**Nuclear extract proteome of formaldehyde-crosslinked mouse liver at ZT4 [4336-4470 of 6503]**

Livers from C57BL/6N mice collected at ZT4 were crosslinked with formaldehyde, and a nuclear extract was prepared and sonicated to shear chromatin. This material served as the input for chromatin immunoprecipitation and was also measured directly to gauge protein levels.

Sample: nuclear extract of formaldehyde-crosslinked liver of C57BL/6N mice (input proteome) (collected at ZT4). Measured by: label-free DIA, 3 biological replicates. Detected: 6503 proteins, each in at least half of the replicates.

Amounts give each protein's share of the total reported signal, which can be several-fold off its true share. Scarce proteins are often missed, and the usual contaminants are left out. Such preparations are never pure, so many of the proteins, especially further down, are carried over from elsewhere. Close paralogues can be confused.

4336. Cog6 (Conserved oligomeric Golgi complex subunit 6) [Q8R3I3]	11 ppm, usual location: Golgi
4337. Mtnd4 (NADH-ubiquinone oxidoreductase chain 4) [P03911]	11 ppm, usual location: mitochondrion
4338. Ubxn4 (UBX domain-containing protein 4) [Q8VCH8]	11 ppm, usual location: endoplasmic reticulum and nucleus
4339. Gstm5 (Glutathione S-transferase Mu 5) [P48774]	11 ppm, usual location: cytoplasm
4340. Lcp2 (Lymphocyte cytosolic protein 2) [Q60787]	11 ppm, usual location: cytoplasm
4341. Mypn (Myopalladin) [Q5DTJ9]	11 ppm, usual location: cytoplasm and nucleus
4342. Crlf3 (Cytokine receptor-like factor 3) [Q9Z2L7]	11 ppm, usual location: cytoplasm
4343. Nectin2 (Nectin-2) [P32507]	11 ppm, usual location: cell membrane
4344. Usp47 (Ubiquitin carboxyl-terminal hydrolase 47) [Q8BY87]	11 ppm, usual location: cytoplasm
4345. 2200002D01Rik (RIKEN cDNA 2200002D01 gene) [Q9D809]	11 ppm
4346. Pggt1b (Geranylgeranyl transferase type-1 subunit beta) [Q8BUY9]	11 ppm
4347. Pwp1 (Periodic tryptophan protein 1 homolog) [Q99LL5]	11 ppm, usual location: nucleus and nucleolus
4348. Rad50 (DNA repair protein RAD50) [P70388]	11 ppm, usual location: nucleus and chromosome
4349. Lsg1 (Large subunit GTPase 1 homolog) [Q3UM18]	11 ppm, usual location: cytoplasm and endoplasmic reticulum
4350. Mtnd5 (NADH-ubiquinone oxidoreductase chain 5) [P03921]	11 ppm, usual location: mitochondrion
4351. Mb21d2 (Nucleotidyltransferase MB21D2) [Q8C525]	11 ppm
4352. Akap12 (A-kinase anchor protein 12) [Q9WTQ5]	11 ppm, usual location: cytoplasm and cytoskeleton
4353. Selenop (Selenoprotein P) [P70274]	11 ppm, usual location: secreted
4354. Esf1 (ESF1 homolog) [Q3V1V3]	11 ppm, usual location: nucleus and nucleolus
4355. Lrrc41 (Leucine-rich repeat-containing protein 41) [Q8K1C9]	10 ppm
4356. Slc37a4 (Isoform of Q9D1F9, Solute carrier family 37 (glucose-6-phosphate transporter), member 4) [A0A1L1SUI3]	10 ppm
4357. Eed (Polycomb protein EED) [Q921E6]	10 ppm, usual location: nucleus and chromosome
4358. Gabpa (GA-binding protein alpha chain) [Q00422]	10 ppm, usual location: nucleus
4359. Itgb2 (Integrin beta-2) [P11835]	10 ppm, usual location: cell membrane and membrane raft
4360. Loxl4 (Lysyl oxidase homolog 4) [Q924C6]	10 ppm, usual location: secreted and extracellular space
4361. Dxo (Decapping and exoribonuclease protein) [O70348]	10 ppm, usual location: nucleus
4362. Ccdc12 (Coiled-coil domain-containing protein 12) [Q8R344]	10 ppm
4363. Lama4 (Laminin subunit alpha-4) [P97927]	10 ppm, usual location: secreted and extracellular space
4364. Arid1b (AT-rich interactive domain-containing protein 1B) [E9Q4N7]	10 ppm, usual location: nucleus
4365. Tbxas1 (Thromboxane-A synthase) [P36423]	10 ppm, detected in 2 of 3, usual location: endoplasmic reticulum
4366. Snrpe (Small nuclear ribonucleoprotein E) [P62305]	10 ppm, usual location: cytoplasm and cytosol
4367. Dhx8 (ATP-dependent RNA helicase DHX8) [A2A4P0]	10 ppm, usual location: nucleus
4368. Abca1 (Phospholipid-transporting ATPase ABCA1) [P41233]	10 ppm, usual location: cell membrane and endosome
4369. Wdr89 (WD repeat-containing protein 89) [Q9D0R9]	10 ppm
4370. Imp4 (U3 small nucleolar ribonucleoprotein protein IMP4) [Q8VHZ7]	10 ppm, usual location: nucleus and nucleolus
4371. Psmg4 (Proteasome assembly chaperone 4) [P0C7N9]	10 ppm
4372. Drap1 (Dr1-associated corepressor) [Q9D6N5]	10 ppm, usual location: nucleus
4373. Nt5e (5'-nucleotidase) [Q61503]	10 ppm, usual location: cell membrane
4374. Tmem254 (Transmembrane protein 254) [P0DN89]	10 ppm, usual location: membrane
4375. Pex13 (Peroxisomal membrane protein PEX13) [Q9D0K1]	10 ppm, usual location: peroxisome
4376. Vsig4 (V-set and immunoglobulin domain containing 4) [F6TUL9]	10 ppm
4377. Vma22 (Vacuolar ATPase assembly protein VMA22) [Q8VE99]	10 ppm, usual location: endosome and lysosome
4378. Stk11 (Serine/threonine-protein kinase STK11) [Q9WTK7]	10 ppm, usual location: nucleus and cytoplasm
4379. Ppcs (Phosphopantothenate--cysteine ligase) [Q8VDG5]	10 ppm
4380. Scyl3 (Protein-associating with the carboxyl-terminal domain of ezrin) [Q9DBQ7]	10 ppm, usual location: cytoplasm and Golgi
4381. Ca5b (Carbonic anhydrase 5B, mitochondrial) [Q9QZA0]	10 ppm, usual location: mitochondrion
4382. Tmem120a (Transmembrane protein 120A) [Q8C1E7]	10 ppm, usual location: cell membrane and nucleus
4383. Smc1b (Structural maintenance of chromosomes protein 1B) [Q920F6]	10 ppm, usual location: nucleus and chromosome
4384. Terf2ip (Telomeric repeat-binding factor 2-interacting protein 1) [Q91VL8]	10 ppm, usual location: nucleus and cytoplasm
4385. Pstpip2 (Proline-serine-threonine phosphatase-interacting protein 2) [Q99M15]	10 ppm, usual location: cytoplasm and membrane
4386. Tbcc (Tubulin-specific chaperone C) [Q8VCN9]	10 ppm, usual location: cytoplasm
4387. Mcam (Cell surface glycoprotein MUC18) [Q8R2Y2]	10 ppm, usual location: membrane
4388. Alg10b (Dol-P-Glc:Glc(2)Man(9)GlcNAc(2)-PP-Dol alpha-1,2-glucosyltransferase) [Q3UGP8]	10 ppm, usual location: endoplasmic reticulum
4389. Dapk3 (Death-associated protein kinase 3) [O54784]	10 ppm, usual location: nucleus and pml body
4390. Sptlc1 (Serine palmitoyltransferase 1) [O35704]	10 ppm, usual location: endoplasmic reticulum
4391. Icam2 (Intercellular adhesion molecule 2) [P35330]	10 ppm, usual location: membrane and cell projection
4392. Tmtc3 (Protein O-mannosyl-transferase TMTC3) [Q8BRH0]	10 ppm, usual location: membrane and endoplasmic reticulum
4393. Kct2 (Keratinocyte-associated transmembrane protein 2) [Q8K201]	10 ppm, usual location: membrane
4394. Timm10b (Mitochondrial import inner membrane translocase subunit Tim10 B) [Q9WV96]	10 ppm, usual location: mitochondrion
4395. Lpl (Lipoprotein lipase) [P11152]	10 ppm, usual location: cell membrane and secreted
4396. Wbp4 (WW domain-binding protein 4) [Q61048]	10 ppm, usual location: nucleus
4397. Znrd2 (Protein ZNRD2) [P56873]	10 ppm, usual location: cytoplasm
4398. Acox3 (Peroxisomal acyl-coenzyme A oxidase 3) [Q9EPL9]	10 ppm, usual location: peroxisome
4399. Nip7 (60S ribosome subunit biogenesis protein NIP7 homolog) [Q9CXK8]	10 ppm, usual location: nucleus and nucleolus
4400. C1qc (Complement C1q subcomponent subunit C) [Q02105]	10 ppm, usual location: secreted and cell surface
4401. Trim32 (E3 ubiquitin-protein ligase TRIM32) [Q8CH72]	10 ppm, usual location: cytoplasm
4402. Arnt (Aryl hydrocarbon receptor nuclear translocator) [P53762]	10 ppm, usual location: nucleus
4403. Rbm7 (RNA-binding protein 7) [Q9CQT2]	10 ppm, usual location: nucleus and nucleoplasm
4404. Mff (Mitochondrial fission factor) [Q6PCP5]	10 ppm, usual location: mitochondrion and peroxisome
4405. Zmym3 (Zinc finger MYM-type protein 3) [Q9JLM4]	10 ppm, usual location: nucleus
4406. Clip2 (CAP-Gly domain-containing linker protein 2) [Q9Z0H8]	10 ppm, detected in 2 of 3, usual location: cytoplasm and cytoskeleton
4407. Elp4 (Elongator complex protein 4) [Q9ER73]	10 ppm, usual location: cytoplasm and nucleus
4408. Zfp825 (Zinc finger protein 825) [A0A1Y7VK00]	10 ppm
4409. Prkrip1 (PRKR-interacting protein 1) [Q9CWV6]	10 ppm, usual location: nucleus and nucleolus
4410. Nckap5 (NCK-associated protein 5) [E9QAE1]	10 ppm, detected in 2 of 3
4411. Cdc42bpa (Serine/threonine-protein kinase MRCK alpha) [Q3UU96]	10 ppm, detected in 2 of 3, usual location: cytoplasm and cell projection
4412. Cxxc1 (CXXC-type zinc finger protein 1) [Q9CWW7]	10 ppm, usual location: nucleus
4413. Smurf2 (E3 ubiquitin-protein ligase SMURF2) [A2A5Z6]	10 ppm, usual location: nucleus and cytoplasm
4414. Ank1 (Ankyrin-1) [Q02357]	10 ppm, usual location: cytoplasm and cytoskeleton
4415. Erlin1 (Erlin-1) [Q91X78]	10 ppm, usual location: endoplasmic reticulum
4416. Foxn3 (Forkhead box protein N3) [Q499D0]	10 ppm, usual location: nucleus
4417. Apeh (Acylamino-acid-releasing enzyme) [Q8R146]	10 ppm, usual location: cytoplasm
4418. Cox19 (Cytochrome c oxidase assembly protein COX19) [Q8K0C8]	10 ppm, usual location: cytoplasm and cytosol
4419. Adam10 (Disintegrin and metalloproteinase domain-containing protein 10) [O35598]	10 ppm, usual location: cell membrane and Golgi
4420. Dbn1 (Drebrin) [Q9QXS6]	10 ppm, usual location: cytoplasm and cell projection
4421. Slc25a4 (ADP/ATP translocase 1) [P48962]	10 ppm, usual location: mitochondrion and membrane
4422. Rnf13 (E3 ubiquitin-protein ligase RNF13) [O54965]	10 ppm, usual location: endoplasmic reticulum and late endosome membrane
4423. Mcm5 (DNA replication licensing factor MCM5) [P49718]	10 ppm, usual location: nucleus and chromosome
4424. Ikbkb (Inhibitor of nuclear factor kappa-B kinase subunit beta) [O88351]	10 ppm, usual location: cytoplasm and nucleus
4425. Ankrd11 (Ankyrin repeat domain-containing protein 11) [E9Q4F7]	10 ppm, usual location: nucleus
4426. Senp7 (Sentrin-specific protease 7) [Q8BUH8]	10 ppm, usual location: cytoplasm
4427. Slc27a4 (Long-chain fatty acid transport protein 4) [Q91VE0]	10 ppm, usual location: endoplasmic reticulum
4428. Nif3l1 (NIF3-like protein 1) [Q9EQ80]	10 ppm, usual location: cytoplasm and nucleus
4429. Ccm2 (Cerebral cavernous malformations protein 2 homolog) [Q8K2Y9]	10 ppm, usual location: cytoplasm
4430. Trappc1 (Trafficking protein particle complex subunit 1) [Q5NCF2]	10 ppm, usual location: Golgi and endoplasmic reticulum
4431. Zkscan3 (Zinc finger protein with KRAB and SCAN domains 3) [Q91VW9]	10 ppm, usual location: nucleus and cytoplasm
4432. Hspa1l (Heat shock 70 kDa protein 1-like) [P16627]	10 ppm
4433. Cyp3a25 (Cytochrome P450 3A25) [O09158]	10 ppm, usual location: endoplasmic reticulum and microsome membrane
4434. Itch (E3 ubiquitin-protein ligase Itchy) [Q8C863]	10 ppm, usual location: cell membrane and cytoplasm
4435. Tefm (Transcription elongation factor, mitochondrial) [Q5SSK3]	10 ppm, usual location: mitochondrion
4436. Sec11c (Signal peptidase complex catalytic subunit SEC11C) [Q9D8V7]	10 ppm, usual location: endoplasmic reticulum
4437. Uhrf2 (E3 ubiquitin-protein ligase UHRF2) [Q7TMI3]	10 ppm, usual location: nucleus and chromosome
4438. Steap3 (Metalloreductase STEAP3) [Q8CI59]	10 ppm, usual location: endosome membrane
4439. Irf2bpl (Probable E3 ubiquitin-protein ligase IRF2BPL) [Q8K3X4]	10 ppm, usual location: nucleus
4440. Lmtk2 (Serine/threonine-protein kinase LMTK2) [Q3TYD6]	10 ppm, usual location: membrane
4441. Ppil3 (Peptidyl-prolyl cis-trans isomerase-like 3) [Q9D6L8]	10 ppm
4442. Clasp2 (CLIP-associating protein 2) [Q8BRT1]	10 ppm, usual location: cytoplasm and cytoskeleton
4443. Naa20 (N-alpha-acetyltransferase 20) [P61600]	10 ppm, usual location: cytoplasm and nucleus
4444. Imp3 (U3 small nucleolar ribonucleoprotein protein IMP3) [Q921Y2]	10 ppm, usual location: nucleus and nucleolus
4445. Pstk (L-seryl-tRNA(Sec) kinase) [Q8BP74]	10 ppm
4446. Creb1 (Cyclic AMP-responsive element-binding protein 1) [Q01147]	10 ppm, usual location: nucleus
4447. Tnnt2 (Troponin T, cardiac muscle) [P50752]	10 ppm
4448. Wdtc1 (WD and tetratricopeptide repeats protein 1) [Q80ZK9]	10 ppm
4449. Fetub (Fetuin-B) [Q9QXC1]	10 ppm, usual location: secreted
4450. Daglb (Diacylglycerol lipase-beta) [Q91WC9]	10 ppm, detected in 2 of 3, usual location: cell membrane
4451. Xiap (E3 ubiquitin-protein ligase XIAP) [Q60989]	10 ppm, usual location: cytoplasm and nucleus
4452. Med19 (Mediator of RNA polymerase II transcription subunit 19) [Q8C1S0]	9.9 ppm, usual location: nucleus
4453. Gpatch1 (G patch domain-containing protein 1) [Q9DBM1]	9.9 ppm
4454. Iqsec1 (IQ motif and SEC7 domain-containing protein 1) [Q8R0S2]	9.9 ppm, usual location: cytoplasm and nucleus
4455. Terf2 (Telomeric repeat-binding factor 2) [O35144]	9.9 ppm, usual location: nucleus and chromosome
4456. Shb (SH2 domain-containing adapter protein B) [Q6PD21]	9.9 ppm, usual location: cytoplasm and cell membrane
4457. Tmx2 (Thioredoxin-related transmembrane protein 2) [Q9D710]	9.9 ppm, usual location: endoplasmic reticulum and mitochondrion
4458. Tbl3 (Transducin beta-like protein 3) [Q8C4J7]	9.9 ppm, usual location: nucleus and nucleolus
4459. Chmp2a (Charged multivesicular body protein 2a) [Q9DB34]	9.9 ppm, usual location: late endosome membrane and cytoplasm
4460. Cmah (Cytidine monophosphate-N-acetylneuraminic acid hydroxylase) [Q61419]	9.9 ppm, usual location: cytoplasm and endoplasmic reticulum
4461. Cnot7 (CCR4-NOT transcription complex subunit 7) [Q60809]	9.9 ppm, usual location: nucleus and cytoplasm
4462. Ube3c (Ubiquitin-protein ligase E3C) [Q80U95]	9.9 ppm
4463. Aldh3a1 (Aldehyde dehydrogenase, dimeric NADP-preferring) [P47739]	9.9 ppm, detected in 2 of 3, usual location: cytoplasm
4464. N4bp2l2 (NEDD4-binding protein 2-like 2) [Q8JZS6]	9.9 ppm
4465. Stk25 (Serine/threonine-protein kinase 25) [Q9Z2W1]	9.8 ppm, usual location: cytoplasm and Golgi
4466. Frmd4b (FERM domain-containing protein 4B) [Q920B0]	9.8 ppm, usual location: cytoplasm and cytoskeleton
4467. Synpo (Synaptopodin) [Q8CC35]	9.8 ppm, usual location: cytoplasm and cytoskeleton
4468. Setd2 (Histone-lysine N-methyltransferase SETD2) [E9Q5F9]	9.8 ppm, usual location: nucleus and chromosome
4469. Parp10 (Protein mono-ADP-ribosyltransferase PARP10) [Q8CIE4]	9.8 ppm, usual location: cytoplasm and nucleus
4470. Nectin3 (Nectin-3) [Q9JLB9]	9.8 ppm, usual location: cell membrane and postsynaptic cell membrane